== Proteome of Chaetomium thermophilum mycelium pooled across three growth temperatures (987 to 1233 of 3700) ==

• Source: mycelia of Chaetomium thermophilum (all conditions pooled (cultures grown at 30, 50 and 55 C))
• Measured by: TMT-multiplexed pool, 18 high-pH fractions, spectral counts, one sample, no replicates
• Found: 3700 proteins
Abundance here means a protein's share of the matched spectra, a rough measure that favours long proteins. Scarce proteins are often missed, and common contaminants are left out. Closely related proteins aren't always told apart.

CTHT_0009310 (Uncharacterized protein) [G0S0A3]: 0.03%; CTHT_0059590 (Uncharacterized protein) [G0SET0]: 0.03%; CTHT_0009420 (Nuclear protein localization protein 4) [G0S0B4]: 0.03%; CTHT_0029470 (S-adenosyl-L-methionine-dependent methyltransferase) [G0S859]: 0.03%; CTHT_0052850 (60S ribosomal protein L22-like protein) [G0SDS8]: 0.03%; CTHT_0012610 (Phosphopantothenate-cysteine ligase-like protein) [G0S176]: 0.03%; CTHT_0003090 (Ribulose-phosphate 3-epimerase) [G0RZI6]: 0.03%; CTHT_0050400 (Ca3427-like PBP 2 domain-containing protein) [G0SD13]: 0.03%; CTHT_0057340 (Uncharacterized protein) [G0SCI4]: 0.03%; HT_0063640 (Large ribosomal subunit protein uL18) [G0SEG2]: 0.03%; CTHT_0009120 (40S ribosomal protein s15-like protein) [G0S084]: 0.03%; CTHT_0052870 (NADH:flavin oxidoreductase/NADH oxidase N-terminal domain-containing protein) [G0SDS9]: 0.03%.
CTHT_0020000 (40S ribosomal protein S20-like protein) [G0S379]: 0.03%; CTHT_0031430 (Alternative oxidase) [G0S4L5]: 0.03%; CTHT_0061510 (Probable methionine--tRNA ligase, mitochondrial) [G0SFC0]: 0.03%; CTHT_0016850 (Lethal giant larvae (Lgl)-like C-terminal domain-containing protein) [G0S2D5]: 0.03%; CTHT_0048730 (26S proteasome regulatory subunit rpn9-like protein) [G0SB34]: 0.03%; CTHT_0050470 (Thymidylate kinase) [G0SD19]: 0.03%; CTHT_0073870 (Beta-mannosidase B) [G0SHY9]: 0.03%; CTHT_0034100 (Aminotransferase-like protein) [G0S642]: 0.03%; CTHT_0016150 (Calcium/calmodulin dependent protein kinase-like protein) [G0S266]: 0.03%; NIP1 (Eukaryotic translation initiation factor 3 subunit C) [G0SFL2]: 0.03%; CTHT_0003030 (Uncharacterized protein) [G0RZI0]: 0.03%; CTHT_0017470 (Putative ADP-ribosylation factor-binding protein) [G0S2J7]: 0.03%.
CTHT_0068090 (Reductase-like protein) [G0SGZ3]: 0.03%; CTHT_0025560 (Single-stranded DNA-binding protein) [G0S604]: 0.03%; CTHT_0002720 (60S ribosomal protein L27) [G0RZE9]: 0.03%; CTHT_0058340 (L-arabinitol 4-dehydrogenase) [G0SCT3]: 0.03%; CTHT_0059680 (ATP phosphoribosyltransferase) [G0SET9]: 0.03%; CTHT_0072020 (Acid phosphatase-like protein) [G0SFT1]: 0.03%; CTHT_0050380 (Putative nicotinamide mononucleotide transmembrane transporter protein) [G0SD11]: 0.03%; CTHT_0015980 (1,3-beta-glucanosyltransferase) [G0S249]: 0.03%; CTHT_0057900 (Pru domain-containing protein) [G0SCN9]: 0.03%; CTHT_0067970 (Large ribosomal subunit protein uL22) [G0SGY1]: 0.03%; CTHT_0063820 (60S ribosomal protein l30-like protein) [G0SEI0]: 0.03%; CTHT_0002610 (40S ribosomal protein s10-like protein) [G0RZD8]: 0.029%.
CTHT_0054640 (proteasome endopeptidase complex) [G0SBS7]: 0.029%; CTHT_0034970 (non-specific serine/threonine protein kinase) [G0S6N1]: 0.029%; CTHT_0004740 (ribose-phosphate diphosphokinase) [G0RXY6]: 0.029%; CTHT_0045800 (Uncharacterized protein) [G0S9G5]: 0.029%; CTHT_0023980 (Vacuolar protein sorting-associated protein 45) [G0S539]: 0.029%; CTHT_0010180 (Protein phosphatase PP2A regulatory subunit B) [G0S0I9]: 0.029%; CTHT_0061710 (Arsenite translocating ATPase-like protein) [G0SFE0]: 0.029%; CTHT_0065450 (beta-glucosidase) [G0SG87]: 0.029%; CTHT_0026460 (Putative ribosomal protein) [G0S6J7]: 0.029%; CTHT_0071430 (Ribosomal protein l34-like protein) [G0SFN0]: 0.029%; CTHT_0056880 (FCP1 homology domain-containing protein) [G0SCE0]: 0.029%; CTHT_0060980 (t-SNARE coiled-coil homology domain-containing protein) [G0SF67]: 0.029%.
CTHT_0061970 (Putative cap-binding protein) [G0SE05]: 0.029%; CTHT_0003680 (COP9 signalosome complex subunit 4) [G0RZP3]: 0.029%; CTHT_0007900 (GTPase-activating protein gyp2-like protein) [G0RZW8]: 0.029%; CTHT_0013450 (Putative rho1 guanine nucleotide exchange factor) [G0S1F9]: 0.029%; NUP188 (Nucleoporin NUP188) [G0SFH5]: 0.029%; CTHT_0011210 (Glutathione S-transferase-like protein) [G0S0T9]: 0.029%; CTHT_0069940 (RNA recognition motif-containing protein) [G0SHG5]: 0.029%; CTHT_0042790 (Nuclear transport factor 2) [G0SAM3]: 0.029%; CTHT_0059960 (Uncharacterized protein) [G0SEW7]: 0.029%; CTHT_0053450 (F-actin-capping protein subunit beta) [G0SDY5]: 0.029%; CTHT_0018850 (chitinase) [G0S2X6]: 0.029%; CTHT_0056650 (Chromatin modification-related protein EAF6) [G0SCB7]: 0.029%.
CTHT_0063810 (Uncharacterized protein) [G0SEH9]: 0.029%; CTHT_0040700 (Crh-like protein) [G0SA20]: 0.029%; CTHT_0069790 (Histone acetyltransferase type B catalytic subunit) [G0SHF0]: 0.029%; CTHT_0005350 (HECT-type E3 ubiquitin transferase) [G0RY44]: 0.029%; CTHT_0063420 (Prohibitin) [G0SEE1]: 0.029%; CTHT_0018540 (Uncharacterized protein) [G0S2U7]: 0.029%; BNA5 (Kynureninase) [G0S6V5]: 0.029%; CTHT_0010970 (Spermatogenesis-associated protein 20-like TRX domain-containing protein) [G0S0R5]: 0.029%; CTHT_0048140 (Threonine dehydratase) [G0SAX5]: 0.029%; CTHT_0026620 (Phosphatase 2C-like protein) [G0S6L3]: 0.029%; CTHT_0029650 (Orotate phosphoribosyltransferase) [G0S8F0]: 0.029%; CTHT_0048920 (Importin N-terminal domain-containing protein) [G0SB52]: 0.029%.
CTHT_0025030 (lytic cellulose monooxygenase (C4-dehydrogenating)) [G0S5P8]: 0.029%; CTHT_0068990 (GST N-terminal domain-containing protein) [G0SH75]: 0.029%; CTHT_0038490 (Translocation protein SEC62) [G0S8L3]: 0.029%; CTHT_0034640 (Serine/threonine-protein phosphatase) [G0S6E6]: 0.029%; CTHT_0013650 (GTP-binding protein rho1-like protein) [G0S1H8]: 0.029%; CTHT_0009800 (Putative calcium ion binding protein) [G0S0F1]: 0.029%; CTHT_0026630 (GPI-anchored cell surface glycoprotein) [G0S6L4]: 0.029%; CTHT_0028430 (Glycogen [starch] synthase) [G0S7Q3]: 0.028%; CTHT_0037000 (Peptide hydrolase) [G0S7N9]: 0.028%; CTHT_0073430 (Letm1 RBD domain-containing protein) [G0SHU7]: 0.028%; CTHT_0036790 (ATP synthase subunit K, mitochondrial) [G0S7L8]: 0.028%; CTHT_0069570 (Translocon Sec61/SecY plug domain-containing protein) [G0SHC8]: 0.028%.
CTHT_0063710 (Large ribosomal subunit protein P1) [G0SEG9]: 0.028%; CTHT_0012390 (Acyl-protein thioesterase 1) [G0S154]: 0.028%; CTHT_0018560 (Long-chain-alcohol oxidase) [G0S2U9]: 0.028%; CTHT_0016360 (Prefoldin subunit 3) [G0S287]: 0.028%; CTHT_0024290 (SMP-30/Gluconolactonase/LRE-like region domain-containing protein) [G0S5C2]: 0.028%; CTHT_0004320 (N-acetylmuramoyl-L-alanine amidase) [G0RZV3]: 0.028%; CTHT_0060290 (40S ribosomal protein S11-like protein) [G0SF00]: 0.028%; CTHT_0073750 (Uncharacterized protein) [G0SHX9]: 0.028%; CTHT_0051910 (GST N-terminal domain-containing protein) [G0SDI5]: 0.028%; CTHT_0024380 (COP9 signalosome complex subunit 1) [G0S5D1]: 0.028%; CTHT_0036770 (Putative phosphoinositide binding protein) [G0S7L6]: 0.028%; CTHT_0068470 (Uncharacterized protein) [G0SH28]: 0.028%.
CTHT_0065470 (60S ribosomal protein L38-like protein) [G0SG89]: 0.028%; CTHT_0011100 (NADH-ubiquinone oxidoreductase-like protein) [G0S0S8]: 0.028%; CTHT_0054450 (C2H2-type domain-containing protein) [G0SBQ9]: 0.028%; CTHT_0014350 (DUF1348-domain-containing protein) [G0S1P6]: 0.028%; CTHT_0019270 (Cobalamin-independent methionine synthase MetE C-terminal/archaeal domain-containing protein) [G0S313]: 0.028%; CTHT_0071970 (Secreted protein) [G0SFS7]: 0.028%; CTHT_0057060 (NEDD8-activating enzyme E1 catalytic subunit) [G0SCF8]: 0.028%; CTHT_0065710 (J domain-containing protein) [G0SGB3]: 0.028%; CTHT_0036700 (Calmodulin) [G0S7L0]: 0.028%; CTHT_0046660 (N-acetyltransferase domain-containing protein) [G0S9P8]: 0.028%; CTHT_0068190 (SAP domain-containing protein) [G0SH02]: 0.028%; CTHT_0054300 (Uncharacterized protein) [G0SBP4]: 0.028%.
CTHT_0054400 (ATPase inhibitor, mitochondrial) [G0SBQ4]: 0.028%; CTHT_0010950 (NADH-ubiquinone oxidoreductase) [G0S0R3]: 0.028%; CTHT_0058780 (nitric oxide dioxygenase) [G0SCY1]: 0.028%; CTHT_0033050 (NOT2/NOT3/NOT5 C-terminal domain-containing protein) [G0S5I2]: 0.028%; CTHT_0072510 (Putative cell wall protein) [G0SFX7]: 0.028%; CTHT_0060950 (Monooxygenase-like protein) [G0SF64]: 0.028%; CTHT_0027060 (Alkaline phosphatase) [G0S6W0]: 0.028%; CTHT_0000550 (Mannan endo-1,4-beta-mannosidase A) [G0RYT9]: 0.028%; CTHT_0071310 (Integral membrane protein) [G0SFL8]: 0.028%; CTHT_0010330 (Putative oxysterol binding protein) [G0S0K4]: 0.028%; CTHT_0003060 (Aminoglycoside phosphotransferase domain-containing protein) [G0RZI3]: 0.028%; CTHT_0069970 (3-phytase) [G0SHG8]: 0.028%.
FPR4 (FK506-binding protein 4) [G0SC91]: 0.028%; CTHT_0008970 (Peroxisomal targeting signal receptor) [G0S072]: 0.028%; CTHT_0074600 (Oligopeptide transporter protein) [G0SI59]: 0.028%; CTHT_0039780 (Hydrolase-like protein) [G0S4D4]: 0.028%; CTHT_0049340 (Acetyltransferase-like protein) [G0SB91]: 0.028%; CTHT_0026970 (COP9 signalosome complex subunit 5) [G0S6V1]: 0.028%; CTHT_0069000 (BAR domain-containing protein) [G0SH76]: 0.028%; CTHT_0016200 (Putative RNA-binding protein) [G0S271]: 0.028%; CTHT_0009750 (Vacuolar protein sorting-associated protein 26-like protein) [G0S0E6]: 0.028%; CTHT_0010280 (Ribosomal protein L9 domain-containing protein) [G0S0J9]: 0.028%; CTHT_0055580 (26S proteasome regulatory subunit rpn11-like protein) [G0SC18]: 0.028%; CTHT_0063520 (thioredoxin-dependent peroxiredoxin) [G0SEF1]: 0.028%.
CTHT_0025730 (UV excision repair protein RAD23) [G0S673]: 0.028%; CTHT_0028980 (Translation initiation factor eIF2B subunit delta) [G0S811]: 0.028%; CTHT_0053980 (Probable 26S proteasome regulatory subunit p27) [G0SBL2]: 0.028%; CTHT_0048260 (cystathionine gamma-synthase) [G0SAY7]: 0.028%; CTHT_0032970 (Amino-acid acetyltransferase, mitochondrial) [G0S5H4]: 0.028%; CTHT_0058700 (Importin N-terminal domain-containing protein) [G0SCX4]: 0.028%; CTHT_0057760 (Small conjugating protein ligase-like protein) [G0SCM5]: 0.028%; CTHT_0064100 (Transcription factor BYE1) [G0SEK8]: 0.028%; CTHT_0066870 (Putative 37S ribosomal protein) [G0SGM5]: 0.028%; CTHT_0056040 (Glycogen debranching enzyme) [G0SC60]: 0.028%; CTHT_0036810 (Zinc finger domain-containing protein) [G0S7M0]: 0.028%; CTHT_0022370 (Putative ADP-ribosylation factor) [G0S432]: 0.028%.
CTHT_0033290 (FAD-binding domain-containing protein) [G0S5K6]: 0.028%; CTHT_0038110 (Putative mRNA decapping protein) [G0S8A3]: 0.028%; CTHT_0029770 (Thiosulfate sulfurtransferase-like protein) [G0S8G2]: 0.028%; CTHT_0052770 (type I protein arginine methyltransferase) [G0SDS0]: 0.026%; CTHT_0031320 (Galactokinase) [G0S4K4]: 0.026%; CTHT_0017810 (Methionine aminopeptidase) [G0S2M9]: 0.026%; CTHT_0072980 (Sm protein B) [G0SHQ3]: 0.026%; CTHT_0011460 (Glucosamine 6-phosphate N-acetyltransferase) [G0S0W3]: 0.026%; CTHT_0022090 (Delta(14)-sterol reductase) [G0S405]: 0.026%; CTHT_0026130 (Large ribosomal subunit protein mL46) [G0S6B2]: 0.026%; CTHT_0061740 (Carboxypeptidase) [G0SFE3]: 0.026%; CTHT_0023100 (Adenosine kinase) [G0S4P9]: 0.026%.
CTHT_0045250 (Pre-mRNA splicing factor (Srp1)-like protein) [G0S9B7]: 0.026%; CTHT_0012830 (Vacuolar ATP synthase subunit e-like protein) [G0S198]: 0.026%; HT_0072970 (Large ribosomal subunit protein uL5) [G0SHQ2]: 0.026%; CTHT_0035470 (ribose-phosphate diphosphokinase) [G0S6S9]: 0.026%; CTHT_0005360 (40S ribosomal protein S8) [G0RY45]: 0.026%; CTHT_0061270 (Uncharacterized protein) [G0SF96]: 0.026%; CTHT_0069960 (Cell division control protein 42-like protein) [G0SHG7]: 0.026%; CTHT_0070620 (Vacuolar protein sorting-associated protein 21-like protein) [G0SHN0]: 0.026%; CTHT_0033250 (DJ-1/PfpI domain-containing protein) [G0S5K2]: 0.026%; CTHT_0045940 (Putative dynein light chain protein) [G0S9H8]: 0.026%; aguA (Alpha-glucuronidase) [G0S1X2]: 0.026%; CTHT_0037790 (40S ribosomal protein S17-like protein) [G0S871]: 0.026%.
CTHT_0019240 (Peptidase S33 tripeptidyl aminopeptidase-like C-terminal domain-containing protein) [G0S310]: 0.026%; CTHT_0033610 (TOG domain-containing protein) [G0S5U1]: 0.026%; CTHT_0009560 (RNA helicase) [G0S0C8]: 0.026%; CTHT_0062150 (Malic enzyme-like protein) [G0SE23]: 0.026%; CTHT_0009200 (MMS19 nucleotide excision repair protein) [G0S092]: 0.026%; CTHT_0064240 (Isoamyl alcohol oxidase-like protein) [G0SEM1]: 0.026%; CTHT_0033980 (tRNA nucleotidyltransferase-like protein) [G0S630]: 0.026%; CTHT_0020270 (BRO1 domain-containing protein) [G0S3A2]: 0.026%; CTHT_0052390 (Glutamate--cysteine ligase) [G0SDN3]: 0.026%; CTHT_0028070 (Putative myosin MYO2 protein) [G0S7G6]: 0.026%; CTHT_0061320 (asparaginase) [G0SFA1]: 0.026%; CTHT_0037130 (Alpha-1,2-mannosyltransferase-like protein) [G0S7Q1]: 0.026%.
CTHT_0036900 (Putative transcription factor) [G0S7M9]: 0.026%; CTHT_0039280 (Pro-apoptotic serine protease NMA111) [G0S3Y1]: 0.026%; CTHT_0045510 (DNA-directed RNA polymerase subunit beta) [G0S9E0]: 0.026%; CTHT_0067010 (NADP-dependent oxidoreductase domain-containing protein) [G0SGN7]: 0.026%; CTHT_0071040 (Nudix hydrolase domain-containing protein) [G0SFJ3]: 0.026%; CTHT_0053660 (Uroporphyrinogen decarboxylase) [G0SBI1]: 0.026%; CTHT_0050630 (AP-1 complex subunit mu-1-like protein) [G0SD31]: 0.026%; CTHT_0032490 (Small ribosomal subunit protein uS4m) [G0S573]: 0.026%; CTHT_0069470 (Endonuclease) [G0SHB9]: 0.026%; CTHT_0041900 (Reductase-like protein) [G0SAD6]: 0.026%; CTHT_0032980 (6-phosphogluconate dehydrogenase NADP-binding domain-containing protein) [G0S5H5]: 0.026%; CTHT_0001660 (Uncharacterized protein) [G0RZ45]: 0.026%.
CTHT_0008720 (K Homology domain-containing protein) [G0S047]: 0.026%; CTHT_0042110 (Annexin) [G0SAF7]: 0.026%; CTHT_0027800 (Porphobilinogen deaminase) [G0S786]: 0.026%; CTHT_0014700 (Putative GTPase-activating protein) [G0S1T0]: 0.026%; CTHT_0056850 (Adenylate cyclase) [G0SCD7]: 0.026%; CTHT_0010010 (WD40 repeat-containing protein) [G0S0H2]: 0.026%; CTHT_0058440 (Uncharacterized protein) [G0SCU3]: 0.026%; CTHT_0028500 (5'-3' exoribonuclease 1) [G0S7R0]: 0.026%; CTHT_0004430 (Putative kinesin family protein) [G0RZW3]: 0.026%; CTHT_0002130 (Putative ras guanyl-nucleotide exchange factor) [G0RZ91]: 0.026%; CTHT_0021520 (tRNA pseudouridine synthase 1) [G0S3J9]: 0.026%; CTHT_0006440 (Uncharacterized protein) [G0RYE8]: 0.026%.
BNA4 (Kynurenine 3-monooxygenase) [G0S2M8]: 0.026%; CTHT_0005220 (Zinc finger domain-containing protein) [G0RY32]: 0.026%; CTHT_0057690 (Beta-hexosaminidase) [G0SCL8]: 0.026%; CTHT_0023450 (Calponin-homology (CH) domain-containing protein) [G0S4T4]: 0.026%; CTHT_0026030 (Negative regulator of the PHO system) [G0S6A2]: 0.026%; CTHT_0061690 (Nuclease-like protein) [G0SFD8]: 0.026%; YTM1 (Ribosome biogenesis protein YTM1) [G0SFB5]: 0.025%; CTHT_0018200 (Zinc finger domain-containing protein) [G0S2R6]: 0.025%; CTHT_0055400 (Hemerythrin-like domain-containing protein) [G0SC01]: 0.025%; CTHT_0007390 (Pyridoxal phosphate homeostasis protein) [G0RYP2]: 0.025%; CTHT_0062640 (Chitin synthase) [G0SE66]: 0.025%; CTHT_0061930 (Exocyst complex component Sec8) [G0SE01]: 0.025%.
CTHT_0048650 (Uncharacterized protein) [G0SB26]: 0.025%; CTHT_0001040 (Uncharacterized protein) [G0RYY7]: 0.025%; CTHT_0008110 (Ser/thr protein phosphatase family-like protein) [G0RZY9]: 0.025%; CTHT_0057700 (Uncharacterized protein) [G0SCL9]: 0.025%; CTHT_0054230 (Carbohydrate kinase PfkB domain-containing protein) [G0SBN7]: 0.025%; CTHT_0011990 (SUI1 domain-containing protein) [G0S115]: 0.025%; CTHT_0071370 (Uricase) [G0SFM4]: 0.025%; CTHT_0043040 (Putative cytochrome c oxidase assembly protein) [G0SAP7]: 0.025%; CTHT_0028540 (AMP-dependent synthetase/ligase domain-containing protein) [G0S7R4]: 0.025%; CTHT_0030160 (Calcium-binding protein NCS-1) [G0S3P8]: 0.025%; CTHT_0001570 (Cinnamyl-alcohol dehydrogenase-like protein) [G0RZ36]: 0.025%; CTHT_0001210 (glycerol-3-phosphate dehydrogenase) [G0RZ04]: 0.025%.
CTHT_0016700 (Oxidoreductase-like protein) [G0S2C0]: 0.025%; CTHT_0038930 (Uncharacterized protein) [G0S3U6]: 0.025%; CTHT_0042390 (Small ribosomal subunit protein uS7m) [G0SAI3]: 0.025%; CTHT_0063540 (Cytochrome b-c1 complex subunit 7) [G0SEF3]: 0.025%; CTHT_0026980 (Glutamate--tRNA ligase, mitochondrial) [G0S6V2]: 0.025%; CTHT_0036340 (Endo-chitosanase) [G0S7C3]: 0.025%; CTHT_0059600 (Dolichyl-phosphate-mannose--protein mannosyltransferase) [G0SET1]: 0.025%; CTHT_0063550 (Uncharacterized protein) [G0SEF4]: 0.025%; CTHT_0022560 (Xylulose kinase) [G0S4E8]: 0.025%; CTHT_0037410 (S-adenosyl-L-methionine-dependent methyltransferase) [G0S7Y2]: 0.025%; CTHT_0055480 (Serine/threonine-protein kinase-like protein) [G0SC09]: 0.025%; CTHT_0037820 (COP9 signalosome complex subunit 6) [G0S874]: 0.025%.
CTHT_0017840 (Enoyl reductase (ER) domain-containing protein) [G0S2N2]: 0.025%; CTHT_0047810 (J domain-containing protein) [G0SAU4]: 0.025%; CTHT_0012580 (Putative wiskott-aldrich syndrome protein) [G0S173]: 0.025%; CTHT_0064900 (SH3b domain-containing protein) [G0SG36]: 0.025%; CTHT_0066940 (Delta(24(24(1)))-sterol reductase) [G0SGN2]: 0.025%; CTHT_0041800 (Arsenite methyltransferase) [G0SAC6]: 0.025%; CTHT_0064920 (Mitochondrial intermembrane space import and assembly protein 40) [G0SG38]: 0.025%.